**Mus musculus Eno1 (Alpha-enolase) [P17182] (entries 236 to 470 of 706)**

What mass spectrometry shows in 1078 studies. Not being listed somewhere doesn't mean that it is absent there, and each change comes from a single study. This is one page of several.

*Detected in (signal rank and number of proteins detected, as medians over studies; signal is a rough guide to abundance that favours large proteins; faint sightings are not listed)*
cortical cultures	#46 of 2700 (2 studies, 27 to 64)
bEnd.3 cells	#64 of 5300 (2 studies, 54 to 75)
pelvis	#69 of 6100 (1 study)
medial forebrain bundle	#34 of 1500 (1 study)
primary hepatocytes	#63 of 4900 (2 studies, 46 to 80)
back skin dermis	#39 of 1900 (1 study)
hematopoietic stem cells	#36 of 1500 (3 studies, 28 to 100)
aortic arch	#38 of 1700 (3 studies, 37 to 160)
intestine	#72 of 6000 (4 studies, 6 to 220)
frontal cortex	#62 of 4200 (3 studies, 13 to 67)
proximal colon	#75 of 5900 (1 study)
gonadal white adipocytes	#85 of 7600 (1 study)
bone marrow	#52 of 2600 (5 studies, 27 to 61)
podocytes	#76 of 5500 (2 studies, 71 to 80)
glomeruli	#100 of 9700 (1 study)
muscle stem cells	#80 of 5900 (2 studies, 77 to 83)
pancreatic epithelial cells	#78 of 5400 (1 study)
hepatocytes	#64 of 3600 (6 studies, 14 to 390)
dorsal root ganglion macrophages	#46 of 1900 (1 study)
myeloid-derived suppressor cells	#20 of 340 (1 study)
glomerulus	#72 of 4200 (5 studies, 36 to 180)
thoracic aorta	#74 of 4400 (2 studies, 51 to 97)
mini-oocytes	#90 of 6000 (1 study)
mast cells	#94 of 6600 (1 study)
full-grown oocytes	#68 of 3200 (2 studies, 67 to 68)
forebrain excitatory neurons	#82 of 4700 (1 study)
calvaria	#84 of 4600 (1 study)
skin	#64 of 2600 (4 studies, 43 to 83)
skeletal muscle	#67 of 2800 (17 studies, middle half 37 to 100)
heart infarct border zone	#69 of 2900 (1 study)
Pfa1 embryonic fibroblasts	#57 of 1900 (1 study)
dentate gyrus granule cell layer	#80 of 3700 (1 study)
tibialis anterior muscle	#58 of 1900 (4 studies, 41 to 75)
late 2-cell embryo	#96 of 5200 (2 studies, 91 to 100)
ileum	#53 of 1600 (3 studies, 29 to 110)
late 1-cell embryo	#97 of 5200 (2 studies, 89 to 100)
gastrocnemius muscle	#58 of 1800 (7 studies, 14 to 110)
spermatocytes	#120 of 7000 (1 study)
hippocampal graft (Homo sapiens with Mus musculus)	#120 of 7600 (1 study)
glomerular endothelial cells	#90 of 4000 (1 study)
colon tuft cells	#41 of 830 (1 study)
MC3T3 cells	#32 of 480 (1 study)
KP-1 cells	#88 of 3600 (1 study)
small intestine	#100 of 5200 (3 studies, 18 to 110)
pancreatic beta cells	#76 of 2700 (2 studies, 31 to 120)
mesangial cells	#88 of 3500 (1 study)
femur	#92 of 3700 (2 studies, 76 to 110)
aorta	#80 of 2800 (6 studies, 42 to 130)
extensor digitorum longus muscle	#62 of 1600 (1 study)
prostate	#86 of 3100 (2 studies, 76 to 96)
B cells	#110 of 4700 (2 studies, 30 to 180)
J774A.1 cells	#88 of 3200 (2 studies, 27 to 150)
oocytes and preimplantation embryos	#81 of 2600 (1 study)
ileum (Mus musculus with Schistosoma mansoni)	#54 of 1100 (1 study)
triceps brachii muscle	#75 of 2000 (1 study)
inhibitory forebrain neurons	#100 of 3800 (1 study)
lung	#120 of 5000 (21 studies, middle half 86 to 160)
cornea (Mus musculus with Homo sapiens)	#50 of 830 (1 study)
gastric epithelial cells	#120 of 4400 (1 study)
MII oocytes	#110 of 3800 (4 studies, 74 to 180)
blastocyst	#120 of 4200 (5 studies, 77 to 210)
plantaris muscle	#31 of 300 (1 study)
tendon	#86 of 2300 (3 studies, 33 to 110)
colon secretory progenitor cells	#61 of 1100 (1 study)
colon enterocytes	#71 of 1500 (1 study)
muscle	#110 of 3500 (3 studies, 72 to 1800)
trachea	#66 of 1300 (1 study)
colon crypt stem cells	#74 of 1600 (1 study)
germinal vesicle oocytes	#110 of 3800 (2 studies, 99 to 130)
1-cell embryo	#84 of 2000 (2 studies, 72 to 95)
aortic root	#93 of 2400 (1 study)
flexor digitorum brevis muscle	#77 of 1700 (1 study)
saliva	#99 of 2700 (1 study)
seminal vesicle	#45 of 560 (1 study)
colon absorptive progenitor cells	#79 of 1600 (1 study)
8-cell embryo	#86 of 1900 (4 studies, 66 to 100)
jejunum	#130 of 4500 (4 studies, 37 to 410)
brain interstitial fluid	#45 of 510 (1 study)
right atrium	#150 of 5500 (2 studies, 100 to 190)
gonadal white adipose tissue	#65 of 1000 (1 study)
synovial fluid	#90 of 2000 (1 study)
cornea	#64 of 1000 (2 studies, 45 to 84)
intestinal epithelial cells	#180 of 7300 (1 study)
cerebral microvessels	#99 of 2300 (1 study)
4-cell embryo	#86 of 1700 (4 studies, 80 to 92)
left atrium	#150 of 5300 (2 studies, 110 to 190)
oocytes	#96 of 2000 (7 studies, 47 to 310)
2-cell embryo	#92 of 1800 (2 studies, 87 to 97)
lineage-negative bone marrow cells	#140 of 4000 (1 study)
quadriceps muscle	#120 of 3100 (3 studies, 50 to 200)
morula	#110 of 2400 (4 studies, 100 to 140)
left ventricle	#150 of 4700 (6 studies, 92 to 230)
right ventricle	#150 of 4800 (4 studies, 95 to 240)
bone marrow myeloid cells	#38 of 300 (1 study)
activated CD4+ T cells	#150 of 4600 (2 studies, 100 to 200)
soleus muscle	#120 of 2700 (9 studies, middle half 97 to 220)
metaphase II oocytes	#98 of 1600 (1 study)
intestinal dendritic cells	#60 of 580 (1 study)
heart left ventricle	#130 of 2500 (8 studies, middle half 120 to 150)
mIMCD-3 cells	#180 of 5100 (2 studies, 36 to 330)
small mesenteric artery	#86 of 1100 (1 study)
heart	#150 of 3300 (37 studies, middle half 100 to 200)
muscle-tendon junction	#150 of 3400 (1 study)
carotid artery	#46 of 300 (1 study)
colon epithelium (Mus musculus with Citrobacter rodentium)	#220 of 6300 (1 study)
lung adenocarcinoma cells	#220 of 5500 (1 study)
skeletal muscle endothelial cells	#86 of 810 (1 study)
Paneth cells	#210 of 4600 (1 study)
kidney tubules	#250 of 6100 (2 studies, 170 to 330)
Paneth cells (Mus musculus with Salmonella enterica)	#220 of 4600 (1 study)
alveolar type 2 cells	#200 of 3700 (1 study)
superior mesenteric artery	#160 of 2400 (1 study)
amniotic fluid	#77 of 530 (1 study)
tear fluid	#120 of 1300 (2 studies, 110 to 140)
bronchoalveolar lavage fluid	#90 of 690 (4 studies, 83 to 150)
middle cerebral artery	#110 of 1100 (1 study)
kidney glomerulus	#320 of 8800 (1 study)
humerus	#57 of 240 (1 study)
small intestine epithelium	#240 of 4200 (2 studies, 110 to 360)
lung endothelial cells	#110 of 900 (1 study)
round spermatids	#290 of 6100 (2 studies)
type II pneumocytes	#150 of 1600 (1 study)
skeletal muscle fibers	#150 of 1500 (3 studies, 51 to 160)
reticulocytes	#180 of 2000 (1 study)
J774A.1 macrophages	#42 of 98 (1 study)
periodontal ligament	#95 of 500 (1 study)
urine	#110 of 600 (6 studies, 89 to 270)
heart endothelial cells	#130 of 820 (1 study)
pancreas	#300 of 4000 (4 studies, 100 to 360)
lacrimal gland	#190 of 1500 (1 study)
liver-recruited macrophages	#350 of 4600 (1 study)
cerebrospinal fluid	#160 of 900 (8 studies, middle half 120 to 200)
blood plasma (Mus musculus with Candida albicans)	#120 of 450 (1 study)
pancreatic ductal adenocarcinoma xenograft (Homo sapiens with Mus musculus)	#310 of 2800 (1 study)
mammary xenograft tumor (Homo sapiens with Mus musculus)	#530 of 8100 (1 study)
cardiomyocytes	#230 of 1600 (4 studies, 150 to 310)
ascites	#230 of 1500 (2 studies, 190 to 270)
feces (microbial community with Mus musculus)	#140 of 530 (2 studies, 80 to 200)
feces (Mus musculus with microbial community)	#96 of 170 (1 study)
J774A.1 cells (Mus musculus with Mycobacterium smegmatis)	#160 of 430 (1 study)
peritoneal fluid	#110 of 160 (1 study)
blood serum	#230 of 680 (4 studies, 110 to 450)
blood plasma	#300 of 840 (10 studies, middle half 220 to 350)
cecal contents (microbial community with Mus musculus)	#470 of 1800 (1 study)
intestinal crypts	#770 of 3800 (2 studies, 90 to 1500)
intestinal smooth muscle	#430 of 960 (1 study)
feces	#480 of 990 (1 study)
intestinal villus	#600 of 1000 (1 study)
intestinal crypt (Paneth cell-enriched)	#590 of 1000 (1 study)
cecal submucosal edema	#920 of 2100 (1 study)
C2C12 cells	#1700 of 6100 (2 studies, 12 to 3400)

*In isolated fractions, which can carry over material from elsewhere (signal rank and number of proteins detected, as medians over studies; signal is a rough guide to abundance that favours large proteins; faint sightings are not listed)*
retina outer nuclear layer, outer nuclear layer	#3 of 3200 (1 study)
bone marrow-derived macrophages, culture medium	#2 of 1200 (1 study)
MH-S cells, extracellular vesicles	#4 of 4300 (1 study)
embryonic fibroblasts, cytoplasm	#3 of 2000 (1 study)
C2C12 cells, cytoplasm	#6 of 6900 (1 study)
retina photoreceptor segments, photoreceptor segments	#4 of 3000 (1 study)
cytotoxic T cells, culture medium	#3 of 1000 (1 study)
embryonic stem cells, cytosol	#6 of 3300 (1 study)
RAW264.7 cells, culture medium	#3 of 680 (1 study)
cortical neuron soma, soma	#9 of 5800 (1 study)
cortical neuron neurites, neurites	#8 of 4500 (1 study)
cancer-associated fibroblasts, culture medium	#7 of 3400 (1 study)
bone marrow c-Kit+ cells, culture medium	#4 of 1000 (1 study)
hepatic stellate cells, cytosol	#9 of 3100 (1 study)
cortical neurons, axons	#6 of 1100 (1 study)
4T1 cells, extracellular vesicles	#6 of 1100 (1 study)
retina, membranes	#10 of 2600 (2 studies, 7 to 12)
mesothelial cells, cytosol	#13 of 4200 (1 study)
iKras PDAC cells, OOPS organic phase	#11 of 2600 (1 study)
MC38 cells, culture medium	#9 of 1800 (1 study)
hippocampus, cytosol	#19 of 7800 (1 study)
bone marrow, cytoplasm	#19 of 7300 (1 study)
astrocytes, culture medium	#13 of 3400 (1 study)
cerebral cortex, cytosol	#21 of 8200 (1 study)
cerebellar neurons, axons	#8 of 1100 (1 study)
brain microvessels, microvascular fragments	#24 of 9100 (1 study)
MIN6 cells, culture medium	#9 of 1100 (1 study)
primary myoblasts, cytoplasm	#18 of 3800 (1 study)
embryonic fibroblasts, culture medium	#14 of 2300 (2 studies, 11 to 18)
9091 pancreatic cancer cells, culture medium	#16 of 2700 (1 study)
bone marrow-derived macrophages, extracellular vesicles	#9 of 830 (1 study)
hippocampus, soluble fraction	#12 of 1500 (1 study)
cytotoxic T cells, extracellular vesicles	#11 of 1100 (2 studies)
brain, synaptic vesicles	#20 of 3100 (1 study)
pancreas, soluble fraction	#23 of 4000 (1 study)
Neuro-2a cells, soluble fraction	#13 of 1300 (1 study)
cortical cultures, culture medium (Mus musculus with Human alphaherpesvirus 1)	#19 of 2600 (1 study)
hepatocytes, culture medium	#14 of 1400 (1 study)
liver, post-nuclear supernatant	#24 of 3800 (1 study)
8661 pancreatic cancer cells, culture medium	#20 of 2600 (1 study)
pancreatic cancer cell lines, culture medium	#10 of 650 (1 study)
cortical cultures, culture medium	#20 of 2500 (1 study)
brain, synaptoneurosomes	#27 of 4300 (1 study)
brain and spinal cord, myelin	#28 of 4400 (1 study)
Tm1 cells, culture medium	#13 of 940 (1 study)
dental epithelium, cytoplasm	#12 of 790 (1 study)
small intestinal epithelial cells, cytosol	#30 of 4900 (1 study)
embryonic fibroblasts, membranes	#26 of 3700 (1 study)
C2C12 myotubes, culture medium	#15 of 1200 (1 study)
induced regulatory T cells, cell surface	#22 of 2400 (1 study)
hippocampus, FACS-sorted mossy fiber synaptosomes	#23 of 2400 (1 study)
Renca cells, extracellular vesicles	#14 of 840 (1 study)
3T3-J2 fibroblasts, culture medium	#17 of 1100 (1 study)
epiblast stem cells, chromatin	#33 of 4000 (1 study)
bone marrow neutrophils, neutrophil extracellular traps (Mus musculus with SFTS virus)	#34 of 4200 (1 study)
cerebral cortex, synaptosomes	#42 of 6400 (2 studies, 42 to 43)
bone marrow neutrophils, neutrophil extracellular traps	#37 of 4600 (1 study)
T-cell blasts, T-cell immunological synaptosomes	#32 of 3300 (1 study)
liver, cytoplasm	#46 of 6600 (1 study)
cerebral cortex, synaptoneurosomes	#45 of 5500 (2 studies, 35 to 55)
synaptosomes	#30 of 2300 (2 studies, 26 to 33)
brain, mitochondria	#30 of 2400 (3 studies, 30 to 140)
4T1 cells, small extracellular vesicles	#36 of 3300 (2 studies, 21 to 50)
pancreatic cancer cells, culture medium	#33 of 2800 (1 study)
brain, myelin	#16 of 640 (5 studies, 9 to 180)
cerebellum, synaptic membranes	#36 of 3000 (1 study)
cortical neurons, membranes	#29 of 1900 (1 study)
liver, membranes	#40 of 3500 (1 study)
bone marrow, membranes	#63 of 8500 (1 study)
hippocampus, synaptosomes	#43 of 3900 (6 studies, 18 to 150)
stem cells, chromatin	#48 of 4300 (1 study)
MIN6 cells, extracellular vesicles	#24 of 1100 (1 study)
SCLC cells, extracellular vesicles	#36 of 2300 (1 study)
brain, extracellular vesicles	#27 of 1300 (5 studies, 17 to 81)
HCA1 hepatocellular carcinoma cells, extracellular vesicles	#18 of 560 (1 study)
cultured cancer cell lines, extracellular vesicles	#29 of 1400 (1 study)
Melan-A cells, extracellular vesicles	#23 of 830 (1 study)
inferior colliculus, synaptosome-enriched P2 fraction	#56 of 4700 (1 study)
spleen macrophages, culture medium	#14 of 280 (1 study)
striatum, extracellular vesicles	#24 of 790 (1 study)
small intestine, extracellular vesicles	#26 of 900 (1 study)
B16-F10 cells, extracellular vesicles	#34 of 1400 (2 studies, 26 to 41)
RAW264.7 osteoclast-like cells, extracellular vesicles	#22 of 610 (1 study)
fibroblasts, culture medium	#40 of 1900 (2 studies, 29 to 50)